## M0YMF1 (Tubulin alpha chain) in Hordeum vulgare

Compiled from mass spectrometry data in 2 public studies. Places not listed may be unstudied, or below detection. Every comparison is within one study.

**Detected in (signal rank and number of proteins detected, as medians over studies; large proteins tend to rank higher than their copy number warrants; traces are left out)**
  root [no. 57 of 1900 (1 study)]
  shoot [no. 69 of 1800 (1 study)]
  root tip [no. 390 of 3900 (1 study)]

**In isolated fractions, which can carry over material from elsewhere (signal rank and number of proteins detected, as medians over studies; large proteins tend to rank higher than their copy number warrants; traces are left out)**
  root tip, chromosome-depleted fraction [no. 140 of 4200 (1 study)]
  root tip, chromosomes [no. 190 of 3400 (1 study)]